## Nuclear autoantigenic sperm protein (Nasp) in Mus musculus (entries 1 to 209 of 419)

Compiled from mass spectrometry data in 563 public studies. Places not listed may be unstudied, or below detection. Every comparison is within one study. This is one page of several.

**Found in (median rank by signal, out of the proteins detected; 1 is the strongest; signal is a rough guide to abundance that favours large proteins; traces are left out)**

* embryo head; #25 of 7400 (1 study)
* round spermatids; #32 of 6100 (2 studies, 23 to 42)
* spermatocytes; #43 of 7000 (1 study)
* testis; #70 of 5500 (8 studies, middle half 59 to 130)
* somites; #85 of 7500 (1 study)
* gastruloids; #71 of 5000 (1 study)
* pluripotent stem cells; #85 of 7000 (1 study)
* anterior presomitic mesoderm; #90 of 7500 (1 study)
* posterior presomitic mesoderm; #90 of 7400 (1 study)
* ML-1 cells; #89 of 7000 (1 study)
* spermatogonia; #89 of 5900 (2 studies, 54 to 120)
* head; #92 of 5800 (1 study)
* CGR8 cells; #97 of 6000 (1 study)
* neocortex; #93 of 5100 (1 study)
* retinal progenitor cells; #110 of 4700 (1 study)
* cortical neurons (Mus musculus with West Nile virus); #120 of 4800 (1 study)
* lymph node T cells; #160 of 7000 (1 study)
* embryonic stem cells; #140 of 4900 (26 studies, middle half 72 to 170)
* embryonic cerebral cortex; #170 of 6200 (2 studies, 100 to 240)
* neural progenitor cells; #130 of 2400 (3 studies, 27 to 180)
* neuroblastoma tumor; #250 of 8200 (2 studies, 200 to 300)
* blood progenitor cells; #260 of 8300 (1 study)
* MH22a cells; #230 of 6300 (1 study)
* femur; #230 of 6200 (1 study)
* MII oocytes; #220 of 5200 (3 studies, 220 to 280)
* activated splenocytes; #220 of 5000 (1 study)
* cortical projection neurons; #120 of 1400 (1 study)
* late 1-cell embryo; #240 of 5200 (2 studies, 230 to 250)
* blastocyst; #220 of 4200 (5 studies, 64 to 240)
* MutuDC cells; #280 of 6400 (1 study)
* Th2 cells; #310 of 7200 (2 studies, 210 to 410)
* forearm bone; #310 of 6400 (1 study)
* pelvis; #310 of 6100 (1 study)
* neural stem cells; #240 of 3600 (4 studies, 49 to 660)
* bone marrow pro/pre-B cells; #260 of 4200 (1 study)
* thymus; #360 of 7800 (3 studies, 160 to 600)
* lung adenocarcinoma cells; #300 of 5500 (1 study)
* fetal liver HSPCs; #250 of 3800 (1 study)
* late 2-cell embryo; #310 of 5200 (2 studies, 300 to 310)
* MEF cells; #300 of 5100 (1 study)
* LSK hematopoietic stem and progenitor cells; #170 of 1500 (1 study)
* embryo; #330 of 5400 (2 studies, 120 to 530)
* tail tendon; #220 of 2300 (1 study)
* spinal cord neural stem cells; #330 of 5400 (1 study)
* morula; #230 of 2400 (4 studies, 170 to 310)
* mIMCD-3 cells; #340 of 5100 (2 studies, 270 to 400)
* 1-cell embryo; #220 of 2000 (2 studies, 160 to 270)
* leukemia stem cells; #380 of 6100 (2 studies, 300 to 450)
* pancreatic cancer organoids; #350 of 5100 (1 study)
* T-cell blasts; #310 of 4100 (1 study)
* Ba/F3 cells; #340 of 4900 (3 studies, 240 to 480)
* pancreatic epithelial cells; #370 of 5400 (1 study)
* preCFU-E bone marrow progenitors; #340 of 4400 (1 study)
* B16-F10 cells; #440 of 7400 (1 study)
* BMA3.1A7 cells; #390 of 5500 (1 study)
* inhibitory forebrain neurons; #320 of 3800 (1 study)
* pre-B cells; #290 of 3000 (2 studies, 250 to 330)
* preMegE bone marrow progenitors; #340 of 4200 (1 study)
* muscle satellite cells; #280 of 2700 (1 study)
* NIH-3T3 cells; #360 of 4300 (9 studies, middle half 280 to 450)
* MPC3 cells; #280 of 2500 (1 study)
* 8-cell embryo; #240 of 1900 (4 studies, 190 to 320)
* intestinal organoids; #390 of 4600 (3 studies, 310 to 660)
* LLC cells; #420 of 5500 (1 study)
* spinal cord stem cell cultures; #400 of 4900 (1 study)
* CLU177 cells; #370 of 4100 (1 study)
* Hoxb8 progenitor cells; #410 of 4800 (1 study)
* AML cells; #460 of 5600 (1 study)
* KPK cells; #370 of 3700 (1 study)
* calvaria; #420 of 4600 (1 study)
* 4-cell embryo; #260 of 1700 (4 studies, 200 to 300)
* CD8+ T cells; #510 of 6500 (15 studies, middle half 380 to 840)
* IMG microglial cells; #560 of 7700 (2 studies, 520 to 600)
* full-grown oocytes; #360 of 3200 (2 studies, 190 to 540)
* bone marrow inflammatory monocytes; #540 of 6700 (1 study)
* cortical neurons; #480 of 5200 (8 studies, middle half 360 to 1400)
* E0771 cells; #520 of 6000 (1 study)
* mast cells; #540 of 6600 (1 study)
* oocytes; #310 of 2000 (8 studies, middle half 180 to 360)
* lineage-negative bone marrow cells; #430 of 4000 (1 study)
* metaphase II oocytes; #280 of 1600 (1 study)
* cardiac outflow tract; #550 of 6200 (1 study)
* cytotoxic T cells; #570 of 6600 (5 studies, 460 to 630)
* C2C12 cells; #600 of 7200 (1 study)
* 2-cell embryo; #320 of 1800 (2 studies, 300 to 340)
* cortical cultures; #380 of 2700 (2 studies, 120 to 640)
* N9 microglia; #610 of 6300 (1 study)
* fibroblasts; #620 of 6400 (2 studies, 340 to 900)
* mammary tumor cells; #410 of 2800 (2 studies, 340 to 480)
* spleen T cells; #450 of 3300 (1 study)
* Neuro-2a cells; #570 of 5200 (2 studies, 240 to 910)
* RAW264.7 cells; #550 of 4900 (5 studies, 160 to 670)
* bone marrow monocytes; #510 of 4100 (1 study)
* BV-2 cells; #620 of 6000 (5 studies, 520 to 1200)
* germinal vesicle oocytes; #490 of 3800 (2 studies, 280 to 700)
* Pfa1 cells; #530 of 4100 (1 study)
* B16 cells; #630 of 5600 (1 study)
* RAW264.7 cells (Mus musculus with Streptococcus suis); #450 of 2800 (1 study)
* immortalized macrophages; #600 of 4900 (1 study)
* lens; #470 of 3100 (2 studies, 270 to 680)
* pancreatic cancer cells; #740 of 7100 (1 study)
* Hoxb8-FL cells; #450 of 2600 (1 study)
* cortical cultures (Mus musculus with Human alphaherpesvirus 1); #570 of 4100 (1 study)
* granulosa cells; #520 of 3200 (1 study)
* activated B cells; #820 of 7800 (2 studies, 360 to 1300)
* oocytes and preimplantation embryos; #480 of 2600 (1 study)
* spleen B cells; #730 of 5900 (2 studies, 620 to 830)
* LM3 cells; #720 of 5800 (1 study)
* macrophages; #700 of 5500 (2 studies, 530 to 870)
* B cells; #740 of 6000 (3 studies, 200 to 1000)
* embryonic fibroblasts; #690 of 5300 (24 studies, middle half 510 to 940)
* γδT17 cells; #750 of 6100 (1 study)
* CD4+ T cells; #750 of 6100 (9 studies, middle half 480 to 810)
* ovary; #810 of 6900 (2 studies, 450 to 1200)
* intestine; #860 of 7600 (3 studies, 660 to 1600)
* natural killer cells; #680 of 4600 (1 study)
* Renca cells; #300 of 920 (1 study)
* CT26 cells; #480 of 2100 (1 study)
* spleen; #840 of 6600 (11 studies, middle half 650 to 980)
* J774A.1 cells; #800 of 5900 (1 study)
* mini-oocytes; #820 of 6000 (1 study)
* naive CD4+ T cells; #510 of 2300 (2 studies, 460 to 570)
* GT1-7 cells; #660 of 3700 (1 study)
* immortalized bone marrow-derived macrophages; #720 of 4400 (5 studies, 380 to 730)
* hematopoietic progenitor cells; #900 of 6600 (1 study)
* NSC-34 cells; #890 of 6300 (1 study)
* C2C12 myoblasts; #470 of 1700 (1 study)
* blood basophils; #690 of 3700 (1 study)
* bone marrow; #770 of 4400 (4 studies, 640 to 1000)
* marginal zone B cells; #810 of 4900 (1 study)
* splenic marginal zone B cells; #820 of 4900 (1 study)
* hematopoietic stem cells; #830 of 5100 (2 studies, 110 to 1600)
* colon crypt stem cells; #470 of 1600 (1 study)
* primary myoblasts; #880 of 5000 (2 studies, 810 to 940)
* activated T cells; #590 of 2300 (1 study)
* iKras PDAC cells; #890 of 5100 (1 study)
* kidney medullary cells; #810 of 4200 (1 study)
* induced regulatory T cells; #770 of 3800 (1 study)
* lung tumor; #890 of 5000 (2 studies, 180 to 1600)
* forebrain excitatory neurons; #860 of 4700 (1 study)
* T cells; #910 of 5100 (4 studies, 290 to 1000)
* spinal cord macrophages; #1200 of 8400 (1 study)
* Pfa1 embryonic fibroblasts; #580 of 1900 (1 study)
* diaphragm; #1000 of 6100 (1 study)
* tenocytes; #1100 of 6200 (1 study)
* primary neurons; #1300 of 9200 (1 study)
* KP-1 cells; #820 of 3600 (1 study)
* bEnd.3 cells; #1000 of 5300 (2 studies, 680 to 1400)
* paw skin; #1200 of 6900 (2 studies, 1100 to 1400)
* jejunum; #900 of 3600 (3 studies, 700 to 1300)
* bone marrow stromal cells; #430 of 800 (1 study)
* muscle stem cells; #1200 of 5900 (2 studies, 510 to 1800)
* naive CD8+ T cells; #1000 of 4700 (2 studies, 850 to 1200)
* colon epithelial cells; #1000 of 4700 (5 studies, 360 to 2000)
* ileum; #1200 of 6100 (1 study)
* small intestine; #1100 of 5200 (3 studies, 510 to 1900)
* NCU10K cells; #950 of 3600 (1 study)
* renal proximal tubule cells; #740 of 2000 (1 study)
* RIL-175 cells; #720 of 1900 (1 study)
* bone marrow-derived macrophages; #1200 of 5100 (11 studies, middle half 900 to 1600)
* small cell lung cancer cells; #1300 of 5700 (1 study)
* Hepa 1-6 cells; #1300 of 6100 (2 studies, 890 to 1800)
* back skin; #1000 of 3600 (1 study)
* colon (Mus musculus with Citrobacter rodentium); #1200 of 4700 (1 study)
* distal colon; #1400 of 6000 (1 study)
* splenic CD4+ T cells; #720 of 1700 (1 study)
* liver sinusoidal endothelial cells; #1400 of 6500 (1 study)
* cortical thymic epithelial cells; #960 of 2900 (1 study)
* Hoxb8-derived neutrophils; #1100 of 3900 (1 study)
* colon absorptive progenitor cells; #730 of 1600 (1 study)
* bone marrow neutrophils; #1200 of 4000 (3 studies, 320 to 1400)
* forebrain; #1600 of 7600 (1 study)
* TtT/GF cells; #820 of 2000 (1 study)
* preosteoclasts; #1400 of 5600 (1 study)
* hepatoma cells; #1700 of 8600 (1 study)
* proximal colon; #1500 of 5900 (1 study)
* cardiomyocytes; #1100 of 3500 (2 studies, 620 to 1700)
* lung tumor-derived cells; #830 of 1800 (1 study)
* peritoneal mast cells; #1400 of 4700 (1 study)
* colon; #1200 of 3700 (10 studies, middle half 1100 to 1700)
* AML12 cells; #1300 of 4100 (3 studies, 770 to 1800)
* colon tuft cells; #580 of 830 (1 study)
* Th17 cells; #1400 of 4600 (2 studies, 550 to 2200)
* colonic mucus; #800 of 1500 (1 study)
* skin fibroblasts; #1500 of 5400 (1 study)
* cardiac endothelial cells; #970 of 2100 (1 study)
* alveolar macrophages; #1300 of 4000 (1 study)
* splenic red pulp macrophages; #1700 of 6400 (1 study)
* lung fibroblasts; #1800 of 7100 (1 study)
* skin; #1100 of 2700 (3 studies, 920 to 1400)
* skeletal muscle; #1900 of 7500 (2 studies, 1200 to 2600)
* large intestine; #1900 of 7300 (1 study)
* Y1 cells; #1300 of 3400 (1 study)
* peritoneal exudate cells; #1500 of 4700 (1 study)
* neural retina; #1700 of 6200 (2 studies, 1500 to 2000)
* monocytic MDSCs; #950 of 1900 (1 study)
* lung neutrophils; #1500 of 4000 (2 studies, 1000 to 1900)
* hepatocytes; #1900 of 6600 (3 studies, 880 to 3900)
* cochlea; #840 of 1300 (1 study)
* intestinal epithelial cells; #2000 of 7300 (1 study)
* forepaw; #1400 of 3500 (1 study)
* cortical astrocytes; #2000 of 6500 (1 study)
* lung; #2000 of 6600 (11 studies, middle half 1300 to 3100)
* bone marrow-derived dendritic cells; #1300 of 2900 (2 studies, 1100 to 1600)
* cortical GFP-negative cells; #1600 of 3900 (2 studies, 1300 to 1800)
* small intestine epithelium; #1600 of 4200 (2 studies, 1400 to 1800)
* C2C12 myotubes; #1900 of 5400 (2 studies, 1200 to 2500)
* blood plasma; #1300 of 2400 (1 study)
* colon enterocytes; #1000 of 1500 (1 study)